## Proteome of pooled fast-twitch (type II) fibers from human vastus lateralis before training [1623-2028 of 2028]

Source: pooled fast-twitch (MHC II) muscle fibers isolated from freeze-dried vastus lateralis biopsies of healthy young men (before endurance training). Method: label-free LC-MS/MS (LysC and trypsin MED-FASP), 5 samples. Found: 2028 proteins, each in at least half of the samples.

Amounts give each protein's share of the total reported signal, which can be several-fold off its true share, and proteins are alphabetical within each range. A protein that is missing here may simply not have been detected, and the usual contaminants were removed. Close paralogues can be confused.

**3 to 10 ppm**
A2ML1 (Alpha-2-macroglobulin-like protein 1) [A8K2U0]; AASDHPPT (L-aminoadipate-semialdehyde dehydrogenase-phosphopantetheinyl transferase) [Q9NRN7]; ABCE1 (ATP-binding cassette sub-family E member 1) [P61221]; AGT (Angiotensinogen) [P01019]; AHCYL2 (Adenosylhomocysteinase 3) [Q96HN2]; AHNAK2 (Protein AHNAK2) [Q8IVF2]; AKAP1 (A-kinase anchor protein 1, mitochondrial) [Q92667]; APIP (Methylthioribulose-1-phosphate dehydratase) [Q96GX9]; ARMC1 (Armadillo repeat-containing protein 1) [Q9NVT9].
ARPP19 (cAMP-regulated phosphoprotein 19) [P56211]; ASPSCR1 (Tether containing UBX domain for GLUT4) [Q9BZE9]; ATP2B4 (Plasma membrane calcium-transporting ATPase 4) [P23634]; ATP6V1H (V-type proton ATPase subunit H) [Q9UI12]; ATXN2L (Ataxin-2-like protein) [Q8WWM7]; BCAP31 (B-cell receptor-associated protein 31) [P51572]; BCKDHB (2-oxoisovalerate dehydrogenase subunit beta, mitochondrial) [P21953]; BCKDK (Branched-chain alpha-ketoacid dehydrogenase kinase) [O14874]; BPIFA1 (BPI fold-containing family A member 1) [Q9NP55].
BTF3L4 (Transcription factor BTF3 homolog 4) [Q96K17]; C4orf54 (Uncharacterized protein C4orf54) [D6RIA3]; CARD19 (Caspase recruitment domain-containing protein 19) [Q96LW7]; CASTOR2 (Cytosolic arginine sensor for mTORC1 subunit 2) [A6NHX0]; CCDC43 (Coiled-coil domain-containing protein 43) [Q96MW1]; CD38 (ADP-ribosyl cyclase/cyclic ADP-ribose hydrolase 1) [P28907]; CDK5RAP3 (CDK5 regulatory subunit-associated protein 3) [Q96JB5]; CDNF (Cerebral dopamine neurotrophic factor) [Q49AH0]; CDS2 (Phosphatidate cytidylyltransferase 2) [O95674].
CENPV (Centromere protein V) [Q7Z7K6]; CES2 (Cocaine esterase) [O00748]; CFDP1 (Craniofacial development protein 1) [Q9UEE9]; CHCHD4 (Mitochondrial intermembrane space import and assembly protein 40) [Q8N4Q1]; CHMP1B (Charged multivesicular body protein 1b) [Q7LBR1]; COX11 (Cytochrome c oxidase assembly protein COX11, mitochondrial) [Q9Y6N1]; CRADD (Death domain-containing protein CRADD) [P78560]; CREG1 (Protein CREG1) [O75629]; CSRP1 (Cysteine and glycine-rich protein 1) [P21291].
CTPS1 (CTP synthase 1) [P17812]; CTTN (Src substrate cortactin) [Q14247]; CUL1 (Cullin-1) [Q13616]; CYB5A (Cytochrome b5) [P00167]; DBNL (Drebrin-like protein) [Q9UJU6]; DIAPH1 (Protein diaphanous homolog 1) [O60610]; DNAJC11 (DnaJ homolog subfamily C member 11) [Q9NVH1]; DPYSL3 (Dihydropyrimidinase-related protein 3) [Q14195]; DST (Dystonin) [Q03001].
DYNC1LI2 (Cytoplasmic dynein 1 light intermediate chain 2) [O43237]; EFEMP1 (EGF-containing fibulin-like extracellular matrix protein 1) [Q12805]; EFTUD2 (116 kDa U5 small nuclear ribonucleoprotein component) [Q15029]; EIF2S3/EIF2S3B (Eukaryotic translation initiation factor 2 subunit 3) [P41091]; EIF3L (Eukaryotic translation initiation factor 3 subunit L) [Q9Y262]; EMC2 (ER membrane protein complex subunit 2) [Q15006]; EPB41 (Protein 4.1) [P11171]; ERP44 (Endoplasmic reticulum resident protein 44) [Q9BS26]; ESYT2 (Extended synaptotagmin-2) [A0FGR8].
FAF1 (FAS-associated factor 1) [Q9UNN5]; FCN3 (Ficolin-3) [O75636]; FKBP2 (Peptidyl-prolyl cis-trans isomerase FKBP2) [P26885]; FKBP5 (Peptidyl-prolyl cis-trans isomerase FKBP5) [Q13451]; FLOT1 (Flotillin-1) [O75955]; GBA1 (Lysosomal acid glucosylceramidase) [P04062]; GGACT (Gamma-glutamylaminecyclotransferase) [Q9BVM4]; GNB1 (Guanine nucleotide-binding protein G(I)/G(S)/G(T) subunit beta-1) [P62873]; GPC1 (Glypican-1) [P35052].
GSTM4 (Glutathione S-transferase Mu 4) [Q03013]; HLA-A (HLA class I histocompatibility antigen, A alpha chain) [P04439]; HNRNPAB (Heterogeneous nuclear ribonucleoprotein A/B) [Q99729]; HNRNPUL2 (Heterogeneous nuclear ribonucleoprotein U-like protein 2) [Q1KMD3]; HOMER1 (Homer protein homolog 1) [Q86YM7]; HSD17B12 (Very-long-chain 3-oxoacyl-CoA reductase) [Q53GQ0]; ITGA7 (Integrin alpha-7) [Q13683]; ITGB1BP2 (Integrin beta-1-binding protein 2) [Q9UKP3]; LETM1 (Mitochondrial proton/calcium exchanger protein) [O95202].
LGALS3BP (Galectin-3-binding protein) [Q08380]; LSM7 (U6 snRNA-associated Sm-like protein LSm7) [Q9UK45]; LXN (Latexin) [Q9BS40]; LYPLAL1 (Lysophospholipase-like protein 1) [Q5VWZ2]; MAT2A (S-adenosylmethionine synthase isoform type-2) [P31153]; MBNL1 (Muscleblind-like protein 1) [Q9NR56]; MCEE (Methylmalonyl-CoA epimerase, mitochondrial) [Q96PE7]; METAP1 (Methionine aminopeptidase 1) [P53582]; MGLL (Monoglyceride lipase) [Q99685].
MIB2 (E3 ubiquitin-protein ligase MIB2) [Q96AX9]; MMUT (Methylmalonyl-CoA mutase, mitochondrial) [P22033]; MOGS (Mannosyl-oligosaccharide glucosidase) [Q13724]; MRPL37 (Large ribosomal subunit protein mL37) [Q9BZE1]; MRPS2 (Small ribosomal subunit protein uS2m) [Q9Y399]; MRPS34 (Small ribosomal subunit protein mS34) [P82930]; MRRF (Ribosome-recycling factor, mitochondrial) [Q96E11]; MXRA7 (Matrix-remodeling-associated protein 7) [P84157]; MYH8 (Myosin-8) [P13535].
MYL9 (Myosin regulatory light polypeptide 9) [P24844]; MYO18B (Unconventional myosin-XVIIIb) [Q8IUG5]; MYOF (Myoferlin) [Q9NZM1]; MYOZ2 (Myozenin-2) [Q9NPC6]; NAXD (ATP-dependent (S)-NAD(P)H-hydrate dehydratase) [Q8IW45]; NIPSNAP3A (Protein NipSnap homolog 3A) [Q9UFN0]; NUDT9 (ADP-ribose pyrophosphatase, mitochondrial) [Q9BW91]; OPRPN (Opiorphin prepropeptide) [Q99935]; OVCA2 (Esterase OVCA2) [Q8WZ82].
PACSIN2 (Protein kinase C and casein kinase substrate in neurons protein 2) [Q9UNF0]; PAK2 (Serine/threonine-protein kinase PAK 2) [Q13177]; PCYT1A (Choline-phosphate cytidylyltransferase A) [P49585]; PEX5 (Peroxisomal targeting signal 1 receptor) [P50542]; PGM2L1 (Glucose 1,6-bisphosphate synthase) [Q6PCE3]; PITPNA (Phosphatidylinositol transfer protein alpha isoform) [Q00169]; PLIN2 (Perilipin-2) [Q99541]; PNKD (Probable thioesterase PNKD) [Q8N490]; POF1B (Protein POF1B) [Q8WVV4].
PPM1B (Protein phosphatase 1B) [O75688]; PPP1R14B (Protein phosphatase 1 regulatory subunit 14B) [Q96C90]; PPP2R5E (Serine/threonine-protein phosphatase 2A 56 kDa regulatory subunit epsilon isoform) [Q16537]; PPP6R2 (Serine/threonine-protein phosphatase 6 regulatory subunit 2) [O75170]; PRKCQ (Protein kinase C theta type) [Q04759]; PRKDC (DNA-dependent protein kinase catalytic subunit) [P78527]; PRKRA (Interferon-inducible double-stranded RNA-dependent protein kinase activator A) [O75569]; PRXL2A (Peroxiredoxin-like 2A) [Q9BRX8]; PTCD3 (Small ribosomal subunit protein mS39) [Q96EY7].
PTGR3 (Prostaglandin reductase 3) [Q8N4Q0]; PTMS (Parathymosin) [P20962]; RAB5C (Ras-related protein Rab-5C) [P51148]; RANBP6 (Ran-binding protein 6) [O60518]; RBFOX2 (RNA binding protein fox-1 homolog 2) [O43251]; RBM24 (RNA-binding protein 24) [Q9BX46]; RPS27L (Ribosomal protein eS27-like) [Q71UM5]; RPS9 (Small ribosomal subunit protein uS4) [P46781]; RRM2B (Ribonucleoside-diphosphate reductase subunit M2 B) [Q7LG56].
SAR1A (Small COPII coat GTPase SAR1A) [Q9NR31]; SARS1 (Serine--tRNA ligase, cytoplasmic) [P49591]; SCFD1 (Sec1 family domain-containing protein 1) [Q8WVM8]; SEC11A (Signal peptidase complex catalytic subunit SEC11A) [P67812]; SENP8 (Sentrin-specific protease 8) [Q96LD8]; SERPINF2 (Alpha-2-antiplasmin) [P08697]; SLC2A4 (Solute carrier family 2, facilitated glucose transporter member 4) [P14672]; SLC44A2 (Choline transporter-like protein 2) [Q8IWA5]; SMAP (Small acidic protein) [O00193].
SNRPD3 (Small nuclear ribonucleoprotein Sm D3) [P62318]; SNX2 (Sorting nexin-2) [O60749]; SPG7 (Mitochondrial inner membrane m-AAA protease component paraplegin) [Q9UQ90]; SQSTM1 (Sequestosome-1) [Q13501]; STARD7 (StAR-related lipid transfer protein 7, mitochondrial) [Q9NQZ5]; STAT5B (Signal transducer and activator of transcription 5B) [P51692]; STOM (Stomatin) [P27105]; STXBP3 (Syntaxin-binding protein 3) [O00186]; TAGLN (Transgelin) [Q01995].
TARS1 (Threonine--tRNA ligase 1, cytoplasmic) [P26639]; TKT (Transketolase) [P29401]; TMEM33 (Transmembrane protein 33) [P57088]; TOR1AIP1 (Torsin-1A-interacting protein 1) [Q5JTV8]; TPPP (Tubulin polymerization-promoting protein) [O94811]; TUBB6 (Tubulin beta-6 chain) [Q9BUF5]; UBA6 (Ubiquitin-like modifier-activating enzyme 6) [A0AVT1]; UBR4 (E3 ubiquitin-protein ligase UBR4) [Q5T4S7]; USP24 (Ubiquitin carboxyl-terminal hydrolase 24) [Q9UPU5].
WBP2 (WW domain-binding protein 2) [Q969T9]; YOD1 (Ubiquitin thioesterase OTU1) [Q5VVQ6]; ZYX (Zyxin) [Q15942].

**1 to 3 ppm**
ABHD16A (Phosphatidylserine lipase ABHD16A) [O95870]; ABLIM1 (Actin-binding LIM protein 1) [O14639]; ACSS1 (Acetyl-coenzyme A synthetase 2-like, mitochondrial) [Q9NUB1]; ADK (Adenosine kinase) [P55263]; AFM (Afamin) [P43652]; AGO2 (Protein argonaute-2) [Q9UKV8]; AGPAT3 (1-acyl-sn-glycerol-3-phosphate acyltransferase gamma) [Q9NRZ7]; AGRN (Agrin) [O00468]; AHSA1 (Activator of 90 kDa heat shock protein ATPase homolog 1) [O95433]; AIMP2 (Aminoacyl tRNA synthase complex-interacting multifunctional protein 2) [Q13155]; AP1G2 (AP-1 complex subunit gamma-like 2) [O75843]; APMAP (Adipocyte plasma membrane-associated protein) [Q9HDC9]; APOC3 (Apolipoprotein C-III) [P02656]; ARF5 (ADP-ribosylation factor 5) [P84085]; ARHGAP1 (Rho GTPase-activating protein 1) [Q07960]; ARSA (Arylsulfatase A) [P15289]; ASS1 (Argininosuccinate synthase) [P00966]; ATP1A1 (Sodium/potassium-transporting ATPase subunit alpha-1) [P05023]; ATP6V1E1 (V-type proton ATPase subunit E 1) [P36543]; BABAM1 (BRISC and BRCA1-A complex member 1) [Q9NWV8]; BCAP29 (B-cell receptor-associated protein 29) [Q9UHQ4]; BROX (BRO1 domain-containing protein BROX) [Q5VW32]; C1QC (Complement C1q subcomponent subunit C) [P02747]; CAND1 (Cullin-associated NEDD8-dissociated protein 1) [Q86VP6]; CAPRIN1 (Caprin-1) [Q14444]; CDKN1B (Cyclin-dependent kinase inhibitor 1B) [P46527]; CHDH (Choline dehydrogenase, mitochondrial) [Q8NE62].
CIAO1 (Probable cytosolic iron-sulfur protein assembly protein CIAO1) [O76071]; CISD2 (CDGSH iron-sulfur domain-containing protein 2) [Q8N5K1]; CLIC4 (Chloride intracellular channel protein 4) [Q9Y696]; CLINT1 (Clathrin interactor 1) [Q14677]; CMC2 (COX assembly mitochondrial protein 2 homolog) [Q9NRP2]; COPB1 (Coatomer subunit beta) [P53618]; COPB2 (Coatomer subunit beta') [P35606]; COX19 (Cytochrome c oxidase assembly protein COX19) [Q49B96]; CPA3 (Mast cell carboxypeptidase A) [P15088]; CPSF6 (Cleavage and polyadenylation specificity factor subunit 6) [Q16630]; CRIP1 (Cysteine-rich protein 1) [P50238]; CRYL1 (Lambda-crystallin homolog) [Q9Y2S2]; CTNNB1 (Catenin beta-1) [P35222]; CTNND1 (Catenin delta-1) [O60716]; D2HGDH (D-2-hydroxyglutarate dehydrogenase, mitochondrial) [Q8N465]; DAD1 (Dolichyl-diphosphooligosaccharide--protein glycosyltransferase subunit DAD1) [P61803]; DDAH2 (Putative hydrolase DDAH2) [O95865]; DDX19A (ATP-dependent RNA helicase DDX19A) [Q9NUU7]; DDX6 (Probable ATP-dependent RNA helicase DDX6) [P26196]; DHPS (Deoxyhypusine synthase) [P49366]; DMAC2L (ATP synthase subunit s, mitochondrial) [Q99766]; DNAJA4 (DnaJ homolog subfamily A member 4) [Q8WW22]; DRG2 (Developmentally-regulated GTP-binding protein 2) [P55039]; DYNLT1 (Dynein light chain Tctex-type 1) [P63172]; EIF3I (Eukaryotic translation initiation factor 3 subunit I) [Q13347]; EIF3M (Eukaryotic translation initiation factor 3 subunit M) [Q7L2H7]; EMC10 (ER membrane protein complex subunit 10) [Q5UCC4].
ETF1 (Eukaryotic peptide chain release factor subunit 1) [P62495]; FBLN1 (Fibulin-1) [P23142]; FBXO3 (F-box only protein 3) [Q9UK99]; FLII (Protein flightless-1 homolog) [Q13045]; FLOT2 (Flotillin-2) [Q14254]; GART (Trifunctional purine biosynthetic protein adenosine-3) [P22102]; GCN1 (Stalled ribosome sensor GCN1) [Q92616]; GGH (Gamma-glutamyl hydrolase) [Q92820]; GM2A (Ganglioside GM2 activator) [P17900]; GMPR2 (GMP reductase 2) [Q9P2T1]; GMPS (GMP synthase [glutamine-hydrolyzing]) [P49915]; GOLGA4 (Golgin subfamily A member 4) [Q13439]; HDHD3 (Haloacid dehalogenase-like hydrolase domain-containing protein 3) [Q9BSH5]; HIGD1A (HIG1 domain family member 1A, mitochondrial) [Q9Y241]; HMCN2 (Hemicentin-2) [Q8NDA2]; HMGN4 (High mobility group nucleosome-binding domain-containing protein 4) [O00479]; HPRT1 (Hypoxanthine-guanine phosphoribosyltransferase) [P00492]; HTATSF1 (17S U2 SnRNP complex component HTATSF1) [O43719]; IST1 (IST1 homolog) [P53990]; ITGB1 (Integrin beta-1) [P05556]; JPT1 (Jupiter microtubule associated homolog 1) [Q9UK76]; KLHL21 (Kelch-like protein 21) [Q9UJP4]; LARP1 (La-related protein 1) [Q6PKG0]; LNPEP (Leucyl-cystinyl aminopeptidase) [Q9UIQ6]; LSM8 (U6 snRNA-associated Sm-like protein LSm8) [O95777]; MACF1 (Microtubule-actin cross-linking factor 1, isoforms 1/2/3/4/5) [Q9UPN3]; MAGED2 (Melanoma-associated antigen D2) [Q9UNF1].
MAP2K4 (Dual specificity mitogen-activated protein kinase kinase 4) [P45985]; MAPK9 (Mitogen-activated protein kinase 9) [P45984]; MAT2B (Methionine adenosyltransferase 2 subunit beta) [Q9NZL9]; MICOS13 (MICOS complex subunit MIC13) [Q5XKP0]; MMAB (Corrinoid adenosyltransferase MMAB) [Q96EY8]; MOCS2 (Molybdopterin synthase catalytic subunit) [O96007]; MRPL46 (Large ribosomal subunit protein mL46) [Q9H2W6]; MRPL49 (Large ribosomal subunit protein mL49) [Q13405]; MRPL9 (Large ribosomal subunit protein bL9m) [Q9BYD2]; MRPS35 (Small ribosomal subunit protein mS35) [P82673]; MRPS9 (Small ribosomal subunit protein uS9m) [P82933]; MSRB3 (Methionine-R-sulfoxide reductase B3) [Q8IXL7]; MTDH (Protein LYRIC) [Q86UE4]; MTM1 (Myotubularin) [Q13496]; NAA50 (N-alpha-acetyltransferase 50) [Q9GZZ1]; NADK2 (NAD kinase 2, mitochondrial) [Q4G0N4]; NDUFAF7 (Protein arginine methyltransferase NDUFAF7, mitochondrial) [Q7L592]; NEK7 (Serine/threonine-protein kinase Nek7) [Q8TDX7]; NLN (Neurolysin, mitochondrial) [Q9BYT8]; NNMT (Nicotinamide N-methyltransferase) [P40261]; NOMO2/NOMO3 (BOS complex subunit NOMO2) [Q5JPE7]; NT5DC1 (5'-nucleotidase domain-containing protein 1) [Q5TFE4]; NTMT1 (N-terminal Xaa-Pro-Lys N-methyltransferase 1) [Q9BV86]; NUCB1 (Nucleobindin-1) [Q02818]; NUDT19 (Acyl-coenzyme A diphosphatase NUDT19) [A8MXV4]; OBSL1 (Obscurin-like protein 1) [O75147]; OXCT1 (Succinyl-CoA:3-ketoacid coenzyme A transferase 1, mitochondrial) [P55809].
PAICS (Bifunctional phosphoribosylaminoimidazole carboxylase/phosphoribosylaminoimidazole succinocarboxamide synthetase) [P22234]; PAK1 (Serine/threonine-protein kinase PAK 1) [Q13153]; PDIA4 (Protein disulfide-isomerase A4) [P13667]; PEA15 (Astrocytic phosphoprotein PEA-15) [Q15121]; PFAS (Phosphoribosylformylglycinamidine synthase) [O15067]; PGM3 (Phosphoacetylglucosamine mutase) [O95394]; PKIA (cAMP-dependent protein kinase inhibitor alpha) [P61925]; PPIB (Peptidyl-prolyl cis-trans isomerase B) [P23284]; PPIE (Peptidyl-prolyl cis-trans isomerase E) [Q9UNP9]; PPP1CA (Serine/threonine-protein phosphatase PP1-alpha catalytic subunit) [P62136]; PRUNE1 (Exopolyphosphatase PRUNE1) [Q86TP1]; PSMD9 (26S proteasome non-ATPase regulatory subunit 9) [O00233]; PTPN11 (Tyrosine-protein phosphatase non-receptor type 11) [Q06124]; PXN (Paxillin) [P49023]; PYGB (Glycogen phosphorylase, brain form) [P11216]; RABEP1 (Rab GTPase-binding effector protein 1) [Q15276]; RAP2B/RAP2A (Ras-related protein Rap-2b) [P61225]; RASA4/RASA4B (Ras GTPase-activating protein 4) [O43374]; RBBP7 (Histone-binding protein RBBP7) [Q16576]; RCN1 (Reticulocalbin-1) [Q15293]; RPA1 (Replication protein A 70 kDa DNA-binding subunit) [P27694]; RPIA (Ribose-5-phosphate isomerase) [P49247]; RPL13 (Large ribosomal subunit protein eL13) [P26373]; RPL21 (Large ribosomal subunit protein eL21) [P46778]; RTN3 (Reticulon-3) [O95197]; SCARB2 (Lysosome membrane protein 2) [Q14108]; SDCBP (Syntenin-1) [O00560].
SEC23A (Protein transport protein Sec23A) [Q15436]; SEC24C (Protein transport protein Sec24C) [P53992]; SEPTIN7 (Septin-7) [Q16181]; SERPINH1 (Serpin H1) [P50454]; SETD3 (Actin-histidine N-methyltransferase) [Q86TU7]; SHMT1 (Serine hydroxymethyltransferase, cytosolic) [P34896]; SHMT2 (Serine hydroxymethyltransferase, mitochondrial) [P34897]; SKIC8 (Superkiller complex protein 8) [Q9GZS3]; SLC25A46 (Mitochondrial outer membrane protein SLC25A46) [Q96AG3]; SMAD3 (Mothers against decapentaplegic homolog 3) [P84022]; SMAD4 (Mothers against decapentaplegic homolog 4) [Q13485]; SMYD5 (Protein-lysine N-trimethyltransferase SMYD5) [Q6GMV2]; SND1 (Staphylococcal nuclease domain-containing protein 1) [Q7KZF4]; SNRPB/SNRPN (Small nuclear ribonucleoprotein-associated proteins B and B') [P14678]; SORBS3 (Vinexin) [O60504]; SRPRB (Signal recognition particle receptor subunit beta) [Q9Y5M8]; SSB (Lupus La protein) [P05455]; SSR1 (Translocon-associated protein subunit alpha) [P43307]; STAT3 (Signal transducer and activator of transcription 3) [P40763]; STT3A (Dolichyl-diphosphooligosaccharide--protein glycosyltransferase subunit STT3A) [P46977]; SUMO3 (Small ubiquitin-related modifier 3) [P55854]; SUN2 (SUN domain-containing protein 2) [Q9UH99]; SURF1 (Surfeit locus protein 1) [Q15526]; TIMM10 (Mitochondrial import inner membrane translocase subunit Tim10) [P62072]; TMED4 (Transmembrane emp24 domain-containing protein 4) [Q7Z7H5]; TMEM43 (Transmembrane protein 43) [Q9BTV4]; TPD52 (Tumor protein D52) [P55327].
TPPP3 (Tubulin polymerization-promoting protein family member 3) [Q9BW30]; TPR (Nucleoprotein TPR) [P12270]; TRAPPC3 (Trafficking protein particle complex subunit 3) [O43617]; TTLL12 (Tubulin--tyrosine ligase-like protein 12) [Q14166]; U2AF1 (Splicing factor U2AF 35 kDa subunit) [Q01081]; UBE2H (Ubiquitin-conjugating enzyme E2 H) [P62256]; UBR3 (E3 ubiquitin-protein ligase UBR3) [Q6ZT12]; UBXN6 (UBX domain-containing protein 6) [Q9BZV1]; UROD (Uroporphyrinogen decarboxylase) [P06132]; VAT1 (Synaptic vesicle membrane protein VAT-1 homolog) [Q99536]; VPS26A (Vacuolar protein sorting-associated protein 26A) [O75436]; VPS36 (Vacuolar protein-sorting-associated protein 36) [Q86VN1]; XPO7 (Exportin-7) [Q9UIA9]; XRN2 (5'-3' exoribonuclease 2) [Q9H0D6]; YARS1 (Tyrosine--tRNA ligase, cytoplasmic) [P54577].

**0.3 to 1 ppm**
ACBD3 (Golgi resident protein GCP60) [Q9H3P7]; AP2A1 (AP-2 complex subunit alpha-1) [O95782]; AP2B1 (AP-2 complex subunit beta) [P63010]; ARPC5 (Actin-related protein 2/3 complex subunit 5) [O15511]; BAK1 (Bcl-2 homologous antagonist/killer) [Q16611]; BZW1 (eIF5-mimic protein 2) [Q7L1Q6]; CCAR2 (Cell cycle and apoptosis regulator protein 2) [Q8N163]; CLTA (Clathrin light chain A) [P09496]; COPG1 (Coatomer subunit gamma-1) [Q9Y678]; CRYM (Ketimine reductase mu-crystallin) [Q14894]; CTNNA1 (Catenin alpha-1) [P35221]; DOHH (Deoxyhypusine hydroxylase) [Q9BU89]; EPS15L1 (Epidermal growth factor receptor substrate 15-like 1) [Q9UBC2]; ERGIC1 (Endoplasmic reticulum-Golgi intermediate compartment protein 1) [Q969X5]; FKBP4 (Peptidyl-prolyl cis-trans isomerase FKBP4) [Q02790]; FTO (Alpha-ketoglutarate-dependent dioxygenase FTO) [Q9C0B1]; G6PD (Glucose-6-phosphate 1-dehydrogenase) [P11413]; GIGYF2 (GRB10-interacting GYF protein 2) [Q6Y7W6]; GOLGA3 (Golgin subfamily A member 3) [Q08378]; HSPH1 (Heat shock protein 105 kDa) [Q92598]; HYOU1 (Hypoxia up-regulated protein 1) [Q9Y4L1]; ILF2 (Interleukin enhancer-binding factor 2) [Q12905]; IPO9 (Importin-9) [Q96P70]; ITGA1 (Integrin alpha-1) [P56199]; L3HYPDH (Trans-3-hydroxy-L-proline dehydratase) [Q96EM0]; LAMP1 (Lysosome-associated membrane glycoprotein 1) [P11279]; LASP1 (LIM and SH3 domain protein 1) [Q14847]; MAP1LC3A (Microtubule-associated protein 1 light chain 3 alpha) [Q9H492].
MAP1S (Microtubule-associated protein 1S) [Q66K74]; MIA3 (Transport and Golgi organization protein 1 homolog) [Q5JRA6]; MVP (Major vault protein) [Q14764]; MYDGF (Myeloid-derived growth factor) [Q969H8]; NAPG (Gamma-soluble NSF attachment protein) [Q99747]; NCKAP1 (Nck-associated protein 1) [Q9Y2A7]; NMT1 (Glycylpeptide N-tetradecanoyltransferase 1) [P30419]; NPTN (Neuroplastin) [Q9Y639]; NUP98 (Nuclear pore complex protein Nup98-Nup96) [P52948]; PCNP (PEST proteolytic signal-containing nuclear protein) [Q8WW12]; PFDN1 (Prefoldin subunit 1) [O60925]; PRPF8 (Pre-mRNA-processing-splicing factor 8) [Q6P2Q9]; PTK7 (Inactive tyrosine-protein kinase 7) [Q13308]; RNF14 (E3 ubiquitin-protein ligase RNF14) [Q9UBS8]; SGTA (Small glutamine-rich tetratricopeptide repeat-containing protein alpha) [O43765]; SNRPD1 (Small nuclear ribonucleoprotein Sm D1) [P62314]; SPAG9 (C-Jun-amino-terminal kinase-interacting protein 4) [O60271]; SRA1 (Steroid receptor RNA activator 1) [Q9HD15]; TMX3 (Protein disulfide-isomerase TMX3) [Q96JJ7]; TNPO1 (Transportin-1) [Q92973]; UBE2Z (Ubiquitin-conjugating enzyme E2 Z) [Q9H832]; UFL1 (E3 UFM1-protein ligase 1) [O94874]; UPF1 (Regulator of nonsense transcripts 1) [Q92900]; VCAN (Versican core protein) [P13611].

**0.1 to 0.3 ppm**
CARS1 (Cysteine--tRNA ligase, cytoplasmic) [P49589]; COPA (Coatomer subunit alpha) [P53621]; DBN1 (Drebrin) [Q16643]; ERO1A (ERO1-like protein alpha) [Q96HE7]; FUBP1 (Far upstream element-binding protein 1) [Q96AE4]; GBF1 (Golgi-specific brefeldin A-resistance guanine nucleotide exchange factor 1) [Q92538]; HDLBP (Vigilin) [Q00341]; IARS1 (Isoleucine--tRNA ligase, cytoplasmic) [P41252]; KHSRP (Far upstream element-binding protein 2) [Q92945]; KTN1 (Kinectin) [Q86UP2]; MYH10 (Myosin-10) [P35580]; MYH11 (Myosin-11) [P35749]; RANBP1 (Ran-specific GTPase-activating protein) [P43487]; SEPTIN11 (Septin-11) [Q9NVA2]; SEPTIN9 (Septin-9) [Q9UHD8]; SH3BGRL (Adapter SH3BGRL) [O75368]; TNKS1BP1 (182 kDa tankyrase-1-binding protein) [Q9C0C2]; TRIM28 (Transcription intermediary factor 1-beta) [Q13263]; TXNDC5 (Thioredoxin domain-containing protein 5) [Q8NBS9].

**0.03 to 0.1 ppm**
CKAP4 (Cytoskeleton-associated protein 4) [Q07065]; MARCKS (Myristoylated alanine-rich C-kinase substrate) [P29966].